Protein composition of purified brain myelin from young control mice (1 to 184 of 553)

Myelin was purified from one brain hemisphere of 30-day-old mice using two rounds of sucrose density gradient centrifugation separated by osmotic shocks. The animals are controls for a conditional knockout: they carry loxP-flanked alleles of Gtf2i, which encodes the transcription factor Tfii-i, but lack the Cre recombinase that would delete it. Their myelin is therefore expected to be normal. Proteins were given absolute amounts using the intensities of each protein's three most intense peptides.

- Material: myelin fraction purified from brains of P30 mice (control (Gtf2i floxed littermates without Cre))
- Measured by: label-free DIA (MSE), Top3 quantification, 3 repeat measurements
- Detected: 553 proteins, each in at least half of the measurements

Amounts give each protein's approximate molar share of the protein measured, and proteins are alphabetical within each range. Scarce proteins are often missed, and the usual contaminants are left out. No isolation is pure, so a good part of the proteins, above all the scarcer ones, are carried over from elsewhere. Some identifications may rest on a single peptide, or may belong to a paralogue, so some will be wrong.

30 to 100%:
gene	protein_id	description
Plp1	P60202	Myelin proteolipid protein

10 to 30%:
gene_name	accession	name
Mbp	P04370	Myelin basic protein

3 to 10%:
gene	accession	description
Cnp	P16330	2',3'-cyclic-nucleotide 3'-phosphodiesterase

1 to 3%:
gene	accession	protein_name
Cldn11	Q60771	Claudin-11
Mog	Q61885	Myelin-oligodendrocyte glycoprotein

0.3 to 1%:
gene	accession	protein_name
Atp1a3	Q6PIC6	Sodium/potassium-transporting ATPase subunit alpha-3
Atp1b1	P14094	Sodium/potassium-transporting ATPase subunit beta-1
Cd81	P35762	CD81 antigen
Eno1	P17182	Alpha-enolase
Gapdh	P16858	Glyceraldehyde-3-phosphate dehydrogenase
Mag	P20917	Myelin-associated glycoprotein
Mobp	Q9D2P8	Myelin-associated oligodendrocyte basic protein
Nme1	P15532	Nucleoside diphosphate kinase A
Nme2	Q01768	Nucleoside diphosphate kinase B
Sirt2	Q8VDQ8	NAD-dependent protein deacetylase sirtuin-2
Tuba1a	P68369	Tubulin alpha-1A chain
Tuba4a	P68368	Tubulin alpha-4A chain

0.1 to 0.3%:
gene	accession	protein
Actb	P60710	Actin, cytoplasmic 1
Actbl2	Q8BFZ3	Beta-actin-like protein 2
Aldoa	P05064	Fructose-bisphosphate aldolase A
Atp1a1	Q8VDN2	Sodium/potassium-transporting ATPase subunit alpha-1
Atp5f1a	Q03265	ATP synthase F(1) complex subunit alpha, mitochondrial
Atp5f1b	P56480	ATP synthase F(1) complex catalytic subunit beta, mitochondrial
Basp1	Q91XV3	Brain acid soluble protein 1
Canx	P35564	Calnexin
Cct5	P80316	T-complex protein 1 subunit epsilon
Cycs	P62897	Cytochrome c, somatic
Dpysl2	O08553	Dihydropyrimidinase-related protein 2
Glul	P15105	Glutamine synthetase
Gnao1	P18872	Guanine nucleotide-binding protein G(o) subunit alpha
Gnb1	P62874	Guanine nucleotide-binding protein G(I)/G(S)/G(T) subunit beta-1
Got2	P05202	Aspartate aminotransferase, mitochondrial
Ina	P46660	Alpha-internexin
Mdh2	P08249	Malate dehydrogenase, mitochondrial
Mtco2	P00405	Cytochrome c oxidase subunit 2
Nefl	P08551	Neurofilament light polypeptide
Nefm	P08553	Neurofilament medium polypeptide
Ppia	P17742	Peptidyl-prolyl cis-trans isomerase A
Prkcb	P68404	Protein kinase C beta type
Rac1	P63001	Ras-related C3 botulinum toxin substrate 1
Slc25a4	P48962	ADP/ATP translocase 1
Slc25a5	P51881	ADP/ATP translocase 2
Stxbp1	O08599	Syntaxin-binding protein 1
Thy1	P01831	Thy-1 membrane glycoprotein
Tspan2	Q922J6	Tetraspanin-2
Tuba8	Q9JJZ2	Tubulin alpha-8 chain
Tubb2a	Q7TMM9	Tubulin beta-2A chain
Tubb4a	Q9D6F9	Tubulin beta-4A chain
Vdac1	Q60932	Non-selective voltage-gated ion channel VDAC1

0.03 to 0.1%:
symbol	protein_id	name
Aco2	Q99KI0	Aconitate hydratase, mitochondrial
Actc1	P68033	Actin, alpha cardiac muscle 1
Aldh5a1	Q8BWF0	Succinate-semialdehyde dehydrogenase, mitochondrial
Atp1a2	Q6PIE5	Sodium/potassium-transporting ATPase subunit alpha-2
Atp1b3	P97370	Sodium/potassium-transporting ATPase subunit beta-3
Atp5f1c	Q91VR2	ATP synthase F(1) complex subunit gamma, mitochondrial
Atp5mf	P56135	ATP synthase F(0) complex subunit f, mitochondrial
Atp5mg	Q9CPQ8	ATP synthase F(0) complex subunit g, mitochondrial
Atp5pb	Q9CQQ7	ATP synthase peripheral stalk subunit b, mitochondrial
Atp5pd	Q9DCX2	ATP synthase peripheral stalk subunit d, mitochondrial
Atp5po	Q9DB20	ATP synthase peripheral stalk subunit OSCP, mitochondrial
Atp6v1a	P50516	V-type proton ATPase catalytic subunit A
Atp6v1b2	P62814	V-type proton ATPase subunit B, brain isoform
Atp6v1e1	P50518	V-type proton ATPase subunit E 1
Bcas1	Q80YN3	Breast carcinoma-amplified sequence 1 homolog
Cab39	Q06138	Calcium-binding protein 39
Camk2a	P11798	Calcium/calmodulin-dependent protein kinase type II subunit alpha
Cd47	Q61735	Leukocyte surface antigen CD47
Cd9	P40240	CD9 antigen
Cdc42	P60766	Cell division control protein 42 homolog
Cfl1	P18760	Cofilin-1
Ckb	Q04447	Creatine kinase B-type
Ckmt1	P30275	Creatine kinase U-type, mitochondrial
Cmtm5	Q9D6G9	CKLF-like MARVEL transmembrane domain-containing protein 5
Cntn1	P12960	Contactin-1
Cox4i1	P19783	Cytochrome c oxidase subunit 4 isoform 1, mitochondrial
Cox5a	P12787	Cytochrome c oxidase subunit 5A, mitochondrial
Cox6a1	P43024	Cytochrome c oxidase subunit 6A1, mitochondrial
Cox6b1	P56391	Cytochrome c oxidase subunit 6B1
Cox6c	Q9CPQ1	Cytochrome c oxidase subunit 6C
Cox7a2	P48771	Cytochrome c oxidase subunit 7A2, mitochondrial
Crmp1	P97427	Dihydropyrimidinase-related protein 1
Cyc1	Q9D0M3	Cytochrome c1, heme protein, mitochondrial
Dlg4	Q62108	Disks large homolog 4
Dnm1	P39053	Dynamin-1
Dsp	E9Q557	Desmoplakin
Dynll1	P63168	Dynein light chain 1, cytoplasmic
Dynll2	Q9D0M5	Dynein light chain 2, cytoplasmic
Eef1a1	P10126	Elongation factor 1-alpha 1
Eef1a2	P62631	Elongation factor 1-alpha 2
Fscn1	Q61553	Fascin
Gdap1	O88741	Ganglioside-induced differentiation-associated protein 1
Gnb2	P62880	Guanine nucleotide-binding protein G(I)/G(S)/G(T) subunit beta-2
Gng12	Q9DAS9	Guanine nucleotide-binding protein G(I)/G(S)/G(O) subunit gamma-12
Gpi	P06745	Glucose-6-phosphate isomerase
Gpm6a	P35802	Neuronal membrane glycoprotein M6-a
Gpm6b	P35803	Neuronal membrane glycoprotein M6-b
Gstm1	P10649	Glutathione S-transferase Mu 1
Hk1	P17710	Hexokinase-1
Hspa8	P63017	Heat shock cognate 71 kDa protein
Igsf8	Q8R366	Immunoglobulin superfamily member 8
Mif	P34884	Macrophage migration inhibitory factor
Mtatp8	P03930	ATP synthase F(0) complex subunit 8
Mtco1	P00397	Cytochrome c oxidase subunit 1
Ncam1	P13595	Neural cell adhesion molecule 1
Ndufa4	Q62425	Cytochrome c oxidase subunit NDUFA4
Nefh	P19246	Neurofilament heavy polypeptide
Nfasc	Q810U3	Neurofascin
Nsf	P46460	Vesicle-fusing ATPase
Opalin	Q7M750	Opalin
Oxct1	Q9D0K2	Succinyl-CoA:3-ketoacid coenzyme A transferase 1, mitochondrial
Pkm	P52480	Pyruvate kinase PKM
Pllp	Q9DCU2	Plasmolipin
Prdx1	P35700	Peroxiredoxin-1
Prdx5	P99029	Peroxiredoxin-5, mitochondrial
Rab14	Q91V41	Ras-related protein Rab-14
Rap1a	P62835	Ras-related protein Rap-1A
Rhoa	Q9QUI0	Transforming protein RhoA
Rhob	P62746	Rho-related GTP-binding protein RhoB
Rhog	P84096	Rho-related GTP-binding protein RhoG
Rps27a	P62983	Ubiquitin-ribosomal protein eS31 fusion protein
Septin6	Q9R1T4	Septin-6
Septin7	O55131	Septin-7
Septin8	Q8CHH9	Septin-8
Slc1a2	P43006	Excitatory amino acid transporter 2
Slc25a3	Q8VEM8	Solute carrier family 25 member 3
Slc44a1	Q6X893	Choline transporter-like protein 1
Snap25	P60879	Synaptosomal-associated protein 25
Sod2	P09671	Superoxide dismutase [Mn], mitochondrial
Sptbn1	Q62261	Spectrin beta chain, non-erythrocytic 1
Stx1b	P61264	Syntaxin-1B
Syn1	O88935	Synapsin-1
Tkt	P40142	Transketolase
Tppp	Q7TQD2	Tubulin polymerization-promoting protein
Tuba1b	P05213	Tubulin alpha-1B chain
Tubb2b	Q9CWF2	Tubulin beta-2B chain
Tubb3	Q9ERD7	Tubulin beta-3 chain
Tubb4b	P68372	Tubulin beta-4B chain
Tubb5	P99024	Tubulin beta-5 chain
Uba52	P62984	Ubiquitin-ribosomal protein eL40 fusion protein
Uqcrc1	Q9CZ13	Cytochrome b-c1 complex subunit 1, mitochondrial
Uqcrc2	Q9DB77	Cytochrome b-c1 complex subunit 2, mitochondrial
Vdac2	Q60930	Non-selective voltage-gated ion channel VDAC2

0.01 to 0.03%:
gene	accession	name
Abat	P61922	4-aminobutyrate aminotransferase, mitochondrial
Atp1b2	P14231	Sodium/potassium-transporting ATPase subunit beta-2
Atp2b2	Q9R0K7	Plasma membrane calcium-transporting ATPase 2
Atp6v0c	P63082	V-type proton ATPase 16 kDa proteolipid subunit c
Atp6v1c1	Q9Z1G3	V-type proton ATPase subunit C 1
Bdh1	Q80XN0	D-beta-hydroxybutyrate dehydrogenase, mitochondrial
Ca2	P00920	Carbonic anhydrase 2
Cadm4	Q8R464	Cell adhesion molecule 4
Calm1	P0DP26	Calmodulin-1
Cd82	P40237	CD82 antigen
Cend1	Q9JKC6	Cell cycle exit and neuronal differentiation protein 1
Cltc	Q68FD5	Clathrin heavy chain 1
Cs	Q9CZU6	Citrate synthase, mitochondrial
Dpysl5	Q9EQF6	Dihydropyrimidinase-related protein 5
Gap43	P06837	Neuromodulin
Gatd3	Q9D172	Glutamine amidotransferase-like class 1 domain-containing protein 3, mitochondrial
Gnai1	B2RSH2	Guanine nucleotide-binding protein G(i) subunit alpha-1
Gnai2	P08752	Guanine nucleotide-binding protein G(i) subunit alpha-2
Gng2	P63213	Guanine nucleotide-binding protein G(I)/G(S)/G(O) subunit gamma-2
Jam3	Q9D8B7	Junctional adhesion molecule C
Jup	Q02257	Junction plakoglobin
Myo1d	Q5SYD0	Unconventional myosin-Id
Ndrg1	Q62433	Protein NDRG1
Ndufs1	Q91VD9	NADH-ubiquinone oxidoreductase 75 kDa subunit, mitochondrial
Nptn	P97300	Neuroplastin
Pdha1	P35486	Pyruvate dehydrogenase E1 component subunit alpha, somatic form, mitochondrial
Pdhb	Q9D051	Pyruvate dehydrogenase E1 component subunit beta, mitochondrial
Prdx2	Q61171	Peroxiredoxin-2
Rab10	P61027	Ras-related protein Rab-10
Rab3a	P63011	Ras-related protein Rab-3A
Rala	P63321	Ras-related protein Ral-A
Rtn4	Q99P72	Reticulon-4
Septin11	Q8C1B7	Septin-11
Slc12a2	P55012	Solute carrier family 12 member 2
Slc1a3	P56564	Excitatory amino acid transporter 1
Slc25a12	Q8BH59	Electrogenic aspartate/glutamate antiporter SLC25A12, mitochondrial
Slc25a22	Q9D6M3	Mitochondrial glutamate carrier 1
Sptan1	P16546	Spectrin alpha chain, non-erythrocytic 1
Syn2	Q64332	Synapsin-2
Vdac3	Q60931	Non-selective voltage-gated ion channel VDAC3
Vsnl1	P62761	Visinin-like protein 1
Ywhaz	P63101	14-3-3 protein zeta/delta

Proteolipid protein (Plp1) and myelin basic protein (Mbp) far outrank everything else, and Cnp, claudin-11, Mog, Mobp, Mag, Sirt2 and tetraspanin-2 follow, matching the known makeup of CNS myelin. Neurofilaments, Na+/K+-ATPase subunits and mitochondrial proteins are also present, reflecting axonal and other material that co-purifies with myelin. Values are each protein's share of the total molar protein amount, not absolute amounts.